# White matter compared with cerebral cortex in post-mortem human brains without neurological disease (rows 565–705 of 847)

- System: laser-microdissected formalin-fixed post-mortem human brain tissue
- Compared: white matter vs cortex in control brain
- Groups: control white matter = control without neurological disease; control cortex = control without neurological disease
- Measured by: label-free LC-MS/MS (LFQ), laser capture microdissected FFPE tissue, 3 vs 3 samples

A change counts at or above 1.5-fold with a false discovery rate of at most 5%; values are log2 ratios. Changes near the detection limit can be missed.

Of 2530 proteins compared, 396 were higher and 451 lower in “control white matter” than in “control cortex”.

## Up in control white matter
{"gene": "RTN4", "name": "Reticulon-4", "log2_ratio": "+1.1", "replicates_agreeing": "3/3"}
{"gene": "APP", "name": "Amyloid-beta precursor protein", "log2_ratio": "+1.1", "replicates_agreeing": "3/3"}
{"gene": "TMPO", "name": "Lamina-associated polypeptide 2, isoform alpha", "log2_ratio": "+1.1", "replicates_agreeing": "3/3"}
{"gene": "TKFC", "name": "Triokinase/FMN cyclase", "log2_ratio": "+1.1", "replicates_agreeing": "3/3"}
{"gene": "FSCN1", "name": "Fascin", "log2_ratio": "+1.1", "replicates_agreeing": "3/3"}
{"gene": "STMN2", "name": "Stathmin-2", "log2_ratio": "+1.1", "replicates_agreeing": "3/3"}
{"gene": "PAICS", "name": "Bifunctional phosphoribosylaminoimidazole carboxylase/phosphoribosylaminoimidazole succinocarboxamide synthetase", "log2_ratio": "+1.1", "replicates_agreeing": "3/3"}
{"gene": "PPM1B", "name": "Protein phosphatase 1B", "log2_ratio": "+1.1", "replicates_agreeing": "3/3"}
{"gene": "HEPACAM", "name": "Hepatic and glial cell adhesion molecule", "log2_ratio": "+1.1", "replicates_agreeing": "3/3"}
{"gene": "SCAMP4", "name": "Secretory carrier-associated membrane protein 4", "log2_ratio": "+1.1", "replicates_agreeing": "3/3"}
{"gene": "RAB10", "name": "Ras-related protein Rab-10", "log2_ratio": "+1.0", "replicates_agreeing": "3/3"}
{"gene": "SH3BGRL", "name": "Adapter SH3BGRL", "log2_ratio": "+1.0", "replicates_agreeing": "3/3"}
{"gene": "DIP2B", "name": "Disco-interacting protein 2 homolog B", "log2_ratio": "+1.0", "replicates_agreeing": "3/3"}
{"gene": "NUDCD2", "name": "NudC domain-containing protein 2", "log2_ratio": "+1.0", "replicates_agreeing": "3/3"}
{"gene": "FN3K", "name": "Fructosamine-3-kinase", "log2_ratio": "+1.0", "replicates_agreeing": "3/3"}
{"gene": "AHNAK2", "name": "Protein AHNAK2", "log2_ratio": "+1.0", "replicates_agreeing": "3/3"}
{"gene": "APRT", "name": "Adenine phosphoribosyltransferase", "log2_ratio": "+1.0", "replicates_agreeing": "3/3"}
{"gene": "S100A9", "name": "Protein S100-A9", "log2_ratio": "+1.0", "replicates_agreeing": "3/3"}
{"gene": "CAPG", "name": "Macrophage-capping protein", "log2_ratio": "+1.0", "replicates_agreeing": "3/3"}
{"gene": "GSTO1", "name": "Glutathione S-transferase omega-1", "log2_ratio": "+1.0", "replicates_agreeing": "3/3"}
{"gene": "WDR44", "name": "WD repeat-containing protein 44", "log2_ratio": "+1.0", "replicates_agreeing": "3/3"}
{"gene": "MOB2", "name": "MOB kinase activator 2", "log2_ratio": "+1.0", "replicates_agreeing": "3/3"}
{"gene": "ANKFY1", "name": "Rabankyrin-5", "log2_ratio": "+1.0", "replicates_agreeing": "3/3"}
{"gene": "HINT3", "name": "Adenosine 5'-monophosphoramidase HINT3", "log2_ratio": "+1.0", "replicates_agreeing": "3/3"}
{"gene": "PEF1", "name": "Peflin", "log2_ratio": "+1.0", "replicates_agreeing": "3/3"}
{"gene": "RHOA", "name": "Transforming protein RhoA", "log2_ratio": "+1.0", "replicates_agreeing": "3/3"}
{"gene": "DNPEP", "name": "Aspartyl aminopeptidase", "log2_ratio": "+1.0", "replicates_agreeing": "3/3"}
{"gene": "PSPH", "name": "Phosphoserine phosphatase", "log2_ratio": "+1.0", "replicates_agreeing": "3/3"}
{"gene": "GNAQ", "name": "Guanine nucleotide-binding protein G(q) subunit alpha", "log2_ratio": "+1.0", "replicates_agreeing": "3/3"}
{"gene": "MAP4", "name": "Microtubule-associated protein 4", "log2_ratio": "+1.0", "replicates_agreeing": "3/3"}
{"gene": "TST", "name": "Thiosulfate sulfurtransferase", "log2_ratio": "+1.0", "replicates_agreeing": "3/3"}
{"gene": "A2M", "name": "Alpha-2-macroglobulin", "log2_ratio": "+1.0", "replicates_agreeing": "3/3"}
{"gene": "RALA", "name": "Ras-related protein Ral-A", "log2_ratio": "+1.0", "replicates_agreeing": "3/3"}
{"gene": "ASS1", "name": "Argininosuccinate synthase", "log2_ratio": "+1.0", "replicates_agreeing": "3/3"}
{"gene": "LGALS1", "name": "Galectin-1", "log2_ratio": "+1.0", "replicates_agreeing": "3/3"}
{"gene": "BLMH", "name": "Bleomycin hydrolase", "log2_ratio": "+1.0", "replicates_agreeing": "3/3"}
{"gene": "PMVK", "name": "Phosphomevalonate kinase", "log2_ratio": "+1.0", "replicates_agreeing": "3/3"}
{"gene": "STX4", "name": "Syntaxin-4", "log2_ratio": "+1.0", "replicates_agreeing": "3/3"}
{"gene": "TMX1", "name": "Thioredoxin-related transmembrane protein 1", "log2_ratio": "+1.0", "replicates_agreeing": "3/3"}
{"gene": "TSC22D4", "name": "TSC22 domain family protein 4", "log2_ratio": "+1.0", "replicates_agreeing": "3/3"}
{"gene": "IST1", "name": "IST1 homolog", "log2_ratio": "+1.0", "replicates_agreeing": "3/3"}
{"gene": "AKAP12", "name": "A-kinase anchor protein 12", "log2_ratio": "+1.0", "replicates_agreeing": "3/3"}
{"gene": "KYAT1", "name": "Kynurenine--oxoglutarate transaminase 1", "log2_ratio": "+0.9", "replicates_agreeing": "3/3"}
{"gene": "ANXA6", "name": "Annexin A6", "log2_ratio": "+0.9", "replicates_agreeing": "3/3"}
{"gene": "GMPR2", "name": "GMP reductase 2", "log2_ratio": "+0.9", "replicates_agreeing": "3/3"}
{"gene": "GNAI3", "name": "Guanine nucleotide-binding protein G(i) subunit alpha-3", "log2_ratio": "+0.9", "replicates_agreeing": "3/3"}
{"gene": "BPGM", "name": "Bisphosphoglycerate mutase", "log2_ratio": "+0.9", "replicates_agreeing": "3/3"}
{"gene": "TBCB", "name": "Tubulin-folding cofactor B", "log2_ratio": "+0.9", "replicates_agreeing": "3/3"}
{"gene": "MYADM", "name": "Myeloid-associated differentiation marker", "log2_ratio": "+0.9", "replicates_agreeing": "3/3"}
{"gene": "IDH1", "name": "Isocitrate dehydrogenase [NADP] cytoplasmic", "log2_ratio": "+0.9", "replicates_agreeing": "3/3"}
{"gene": "PGD", "name": "6-phosphogluconate dehydrogenase, decarboxylating", "log2_ratio": "+0.9", "replicates_agreeing": "3/3"}
{"gene": "STAMBP", "name": "STAM-binding protein", "log2_ratio": "+0.9", "replicates_agreeing": "3/3"}
{"gene": "MACROH2A1", "name": "Core histone macro-H2A.1", "log2_ratio": "+0.9", "replicates_agreeing": "3/3"}
{"gene": "ESD", "name": "S-formylglutathione hydrolase", "log2_ratio": "+0.9", "replicates_agreeing": "3/3"}
{"gene": "AKR1A1", "name": "Aldo-keto reductase family 1 member A1", "log2_ratio": "+0.9", "replicates_agreeing": "3/3"}
{"gene": "PEPD", "name": "Xaa-Pro dipeptidase", "log2_ratio": "+0.9", "replicates_agreeing": "3/3"}
{"gene": "MARCKS", "name": "Myristoylated alanine-rich C-kinase substrate", "log2_ratio": "+0.9", "replicates_agreeing": "3/3"}
{"gene": "PGM1", "name": "Phosphoglucomutase-1", "log2_ratio": "+0.9", "replicates_agreeing": "3/3"}
{"gene": "EHD1", "name": "EH domain-containing protein 1", "log2_ratio": "+0.9", "replicates_agreeing": "3/3"}
{"gene": "DYNC1LI2", "name": "Cytoplasmic dynein 1 light intermediate chain 2", "log2_ratio": "+0.9", "replicates_agreeing": "3/3"}
{"gene": "HADHA", "name": "Trifunctional enzyme subunit alpha, mitochondrial", "log2_ratio": "+0.9", "replicates_agreeing": "3/3"}
{"gene": "ADH5", "name": "Alcohol dehydrogenase class-3", "log2_ratio": "+0.9", "replicates_agreeing": "3/3"}
{"gene": "ENOPH1", "name": "Enolase-phosphatase E1", "log2_ratio": "+0.9", "replicates_agreeing": "3/3"}
{"gene": "SRI", "name": "Sorcin", "log2_ratio": "+0.9", "replicates_agreeing": "3/3"}
{"gene": "NAMPT", "name": "Nicotinamide phosphoribosyltransferase", "log2_ratio": "+0.9", "replicates_agreeing": "3/3"}
{"gene": "ANXA7", "name": "Annexin A7", "log2_ratio": "+0.9", "replicates_agreeing": "3/3"}
{"gene": "PRNP", "name": "Major prion protein", "log2_ratio": "+0.9", "replicates_agreeing": "3/3"}
{"gene": "PACS2", "name": "Phosphofurin acidic cluster sorting protein 2", "log2_ratio": "+0.9", "replicates_agreeing": "3/3"}
{"gene": "ATG3", "name": "Ubiquitin-like-conjugating enzyme ATG3", "log2_ratio": "+0.8", "replicates_agreeing": "3/3"}
{"gene": "PPAT", "name": "Amidophosphoribosyltransferase", "log2_ratio": "+0.8", "replicates_agreeing": "3/3"}
{"gene": "GNAS", "name": "Guanine nucleotide-binding protein G(s) subunit alpha isoforms XLas", "log2_ratio": "+0.8", "replicates_agreeing": "3/3"}

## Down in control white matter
{"symbol": "SCAI", "protein": "Protein SCAI", "log2_ratio": -1.2, "replicates_agreeing": "2/2"}
{"symbol": "NDUFB4", "protein": "NADH dehydrogenase [ubiquinone] 1 beta subcomplex subunit 4", "log2_ratio": -1.2, "replicates_agreeing": "3/3"}
{"symbol": "COX6C", "protein": "Cytochrome c oxidase subunit 6C", "log2_ratio": -1.2, "replicates_agreeing": "3/3"}
{"symbol": "PURA", "protein": "Transcriptional activator protein Pur-alpha", "log2_ratio": -1.2, "replicates_agreeing": "3/3"}
{"symbol": "SLC7A5", "protein": "Large neutral amino acids transporter small subunit 1", "log2_ratio": -1.2, "replicates_agreeing": "3/3"}
{"symbol": "DLAT", "protein": "Dihydrolipoyllysine-residue acetyltransferase component of pyruvate dehydrogenase complex, mitochondrial", "log2_ratio": -1.2, "replicates_agreeing": "3/3"}
{"symbol": "PCCA", "protein": "Propionyl-CoA carboxylase alpha chain, mitochondrial", "log2_ratio": -1.2, "replicates_agreeing": "3/3"}
{"symbol": "DNAJA3", "protein": "DnaJ homolog subfamily A member 3, mitochondrial", "log2_ratio": -1.2, "replicates_agreeing": "3/3"}
{"symbol": "MPC2", "protein": "Mitochondrial pyruvate carrier 2", "log2_ratio": -1.2, "replicates_agreeing": "2/2"}
{"symbol": "AP2A2", "protein": "AP-2 complex subunit alpha-2", "log2_ratio": -1.2, "replicates_agreeing": "3/3"}
{"symbol": "ATAD3A/ATAD3B", "protein": "ATPase family AAA domain-containing protein 3A", "log2_ratio": -1.2, "replicates_agreeing": "3/3"}
{"symbol": "COA3", "protein": "Cytochrome c oxidase assembly factor 3 homolog, mitochondrial", "log2_ratio": -1.2, "replicates_agreeing": "3/3"}
{"symbol": "LGI1", "protein": "Leucine-rich glioma-inactivated protein 1", "log2_ratio": -1.2, "replicates_agreeing": "2/2"}
{"symbol": "NCLN", "protein": "BOS complex subunit NCLN", "log2_ratio": -1.2, "replicates_agreeing": "3/3"}
{"symbol": "HSPA12B", "protein": "Heat shock 70 kDa protein 12B", "log2_ratio": -1.2, "replicates_agreeing": "2/2"}
{"symbol": "STXBP1", "protein": "Syntaxin-binding protein 1", "log2_ratio": -1.2, "replicates_agreeing": "3/3"}
{"symbol": "SFXN1", "protein": "Sideroflexin-1", "log2_ratio": -1.2, "replicates_agreeing": "3/3"}
{"symbol": "SLC25A3", "protein": "Solute carrier family 25 member 3", "log2_ratio": -1.2, "replicates_agreeing": "3/3"}
{"symbol": "NDUFA6", "protein": "NADH dehydrogenase [ubiquinone] 1 alpha subcomplex subunit 6", "log2_ratio": -1.2, "replicates_agreeing": "3/3"}
{"symbol": "TIMM13", "protein": "Mitochondrial import inner membrane translocase subunit Tim13", "log2_ratio": -1.2, "replicates_agreeing": "3/3"}
{"symbol": "CLTC", "protein": "Clathrin heavy chain 1", "log2_ratio": -1.2, "replicates_agreeing": "3/3"}
{"symbol": "CS", "protein": "Citrate synthase, mitochondrial", "log2_ratio": -1.1, "replicates_agreeing": "3/3"}
{"symbol": "MDH2", "protein": "Malate dehydrogenase, mitochondrial", "log2_ratio": -1.1, "replicates_agreeing": "3/3"}
{"symbol": "SLC25A11", "protein": "Mitochondrial 2-oxoglutarate/malate carrier protein", "log2_ratio": -1.1, "replicates_agreeing": "3/3"}
{"symbol": "IGLON5", "protein": "IgLON family member 5", "log2_ratio": -1.1, "replicates_agreeing": "2/2"}
{"symbol": "NIPSNAP1", "protein": "Protein NipSnap homolog 1", "log2_ratio": -1.1, "replicates_agreeing": "3/3"}
{"symbol": "OPA1", "protein": "Dynamin-like GTPase OPA1, mitochondrial", "log2_ratio": -1.1, "replicates_agreeing": "3/3"}
{"symbol": "UQCRQ", "protein": "Cytochrome b-c1 complex subunit 8", "log2_ratio": -1.1, "replicates_agreeing": "3/3"}
{"symbol": "NDUFS1", "protein": "NADH-ubiquinone oxidoreductase 75 kDa subunit, mitochondrial", "log2_ratio": -1.1, "replicates_agreeing": "3/3"}
{"symbol": "ABI2", "protein": "Abl interactor 2", "log2_ratio": -1.1, "replicates_agreeing": "3/3"}
{"symbol": "NDUFAF3", "protein": "NADH dehydrogenase [ubiquinone] 1 alpha subcomplex assembly factor 3", "log2_ratio": -1.1, "replicates_agreeing": "3/3"}
{"symbol": "NDUFA11", "protein": "NADH dehydrogenase [ubiquinone] 1 alpha subcomplex subunit 11", "log2_ratio": -1.1, "replicates_agreeing": "2/2"}
{"symbol": "NDUFS4", "protein": "NADH dehydrogenase [ubiquinone] iron-sulfur protein 4, mitochondrial", "log2_ratio": -1.1, "replicates_agreeing": "3/3"}
{"symbol": "MT-CO2", "protein": "Cytochrome c oxidase subunit 2", "log2_ratio": -1.1, "replicates_agreeing": "3/3"}
{"symbol": "NDUFB8", "protein": "NADH dehydrogenase [ubiquinone] 1 beta subcomplex subunit 8, mitochondrial", "log2_ratio": -1.1, "replicates_agreeing": "3/3"}
{"symbol": "SFXN3", "protein": "Sideroflexin-3", "log2_ratio": -1.1, "replicates_agreeing": "3/3"}
{"symbol": "OPCML", "protein": "Opioid-binding protein/cell adhesion molecule", "log2_ratio": -1.1, "replicates_agreeing": "3/3"}
{"symbol": "S100A1", "protein": "Protein S100-A1", "log2_ratio": -1.1, "replicates_agreeing": "3/3"}
{"symbol": "TOM1", "protein": "Target of Myb1 membrane trafficking protein", "log2_ratio": -1.1, "replicates_agreeing": "2/2"}
{"symbol": "ME1", "protein": "NADP-dependent malic enzyme", "log2_ratio": -1.1, "replicates_agreeing": "3/3"}
{"symbol": "PCYOX1L", "protein": "Prenylcysteine oxidase 1-like", "log2_ratio": -1.1, "replicates_agreeing": "2/2"}
{"symbol": "AP2S1", "protein": "AP-2 complex subunit sigma", "log2_ratio": -1.1, "replicates_agreeing": "3/3"}
{"symbol": "COX4I1", "protein": "Cytochrome c oxidase subunit 4 isoform 1, mitochondrial", "log2_ratio": -1.1, "replicates_agreeing": "3/3"}
{"symbol": "SBF1", "protein": "Myotubularin-related protein 5", "log2_ratio": -1.1, "replicates_agreeing": "3/3"}
{"symbol": "PDHA1", "protein": "Pyruvate dehydrogenase E1 component subunit alpha, somatic form, mitochondrial", "log2_ratio": -1.1, "replicates_agreeing": "3/3"}
{"symbol": "COX5B", "protein": "Cytochrome c oxidase subunit 5B, mitochondrial", "log2_ratio": -1.1, "replicates_agreeing": "3/3"}
{"symbol": "DNM1L", "protein": "Dynamin-1-like protein", "log2_ratio": -1.1, "replicates_agreeing": "3/3"}
{"symbol": "INPP4A", "protein": "Inositol polyphosphate-4-phosphatase type I A", "log2_ratio": -1.1, "replicates_agreeing": "3/3"}
{"symbol": "PHB1", "protein": "Prohibitin 1", "log2_ratio": -1.1, "replicates_agreeing": "3/3"}
{"symbol": "UQCRC1", "protein": "Cytochrome b-c1 complex subunit 1, mitochondrial", "log2_ratio": -1.1, "replicates_agreeing": "3/3"}
{"symbol": "SLIRP", "protein": "SRA stem-loop-interacting RNA-binding protein, mitochondrial", "log2_ratio": -1.1, "replicates_agreeing": "3/3"}
{"symbol": "NCKIPSD", "protein": "NCK-interacting protein with SH3 domain", "log2_ratio": -1.1, "replicates_agreeing": "3/3"}
{"symbol": "UQCRB", "protein": "Cytochrome b-c1 complex subunit 7", "log2_ratio": -1.1, "replicates_agreeing": "3/3"}
{"symbol": "DNM1", "protein": "Dynamin-1", "log2_ratio": -1.1, "replicates_agreeing": "3/3"}
{"symbol": "TMX4", "protein": "Thioredoxin-related transmembrane protein 4", "log2_ratio": -1.1, "replicates_agreeing": "3/3"}
{"symbol": "NDUFA8", "protein": "NADH dehydrogenase [ubiquinone] 1 alpha subcomplex subunit 8", "log2_ratio": -1.1, "replicates_agreeing": "3/3"}
{"symbol": "NDUFB10", "protein": "NADH dehydrogenase [ubiquinone] 1 beta subcomplex subunit 10", "log2_ratio": -1.1, "replicates_agreeing": "3/3"}
{"symbol": "FAM162A", "protein": "Protein FAM162A", "log2_ratio": -1.1, "replicates_agreeing": "3/3"}
{"symbol": "ACAP1", "protein": "Arf-GAP with coiled-coil, ANK repeat and PH domain-containing protein 1", "log2_ratio": -1.1, "replicates_agreeing": "3/3"}
{"symbol": "ABHD11", "protein": "sn-1-specific diacylglycerol lipase ABHD11", "log2_ratio": -1.1, "replicates_agreeing": "3/3"}
{"symbol": "SLC25A6", "protein": "ADP/ATP translocase 3", "log2_ratio": -1.0, "replicates_agreeing": "3/3"}
{"symbol": "TNPO3", "protein": "Transportin-3", "log2_ratio": -1.0, "replicates_agreeing": "3/3"}
{"symbol": "MICOS10", "protein": "MICOS complex subunit MIC10", "log2_ratio": -1.0, "replicates_agreeing": "3/3"}
{"symbol": "SLC25A5", "protein": "ADP/ATP translocase 2", "log2_ratio": -1.0, "replicates_agreeing": "3/3"}
{"symbol": "PMPCB", "protein": "Mitochondrial-processing peptidase subunit beta", "log2_ratio": -1.0, "replicates_agreeing": "3/3"}
{"symbol": "NDUFA12", "protein": "NADH dehydrogenase [ubiquinone] 1 alpha subcomplex subunit 12", "log2_ratio": -1.0, "replicates_agreeing": "3/3"}
{"symbol": "DBN1", "protein": "Drebrin", "log2_ratio": -1.0, "replicates_agreeing": "3/3"}
{"symbol": "PDHB", "protein": "Pyruvate dehydrogenase E1 component subunit beta, mitochondrial", "log2_ratio": -1.0, "replicates_agreeing": "3/3"}
{"symbol": "VPS26B", "protein": "Vacuolar protein sorting-associated protein 26B", "log2_ratio": -1.0, "replicates_agreeing": "2/2"}
{"symbol": "ANK2", "protein": "Ankyrin-2", "log2_ratio": -1.0, "replicates_agreeing": "3/3"}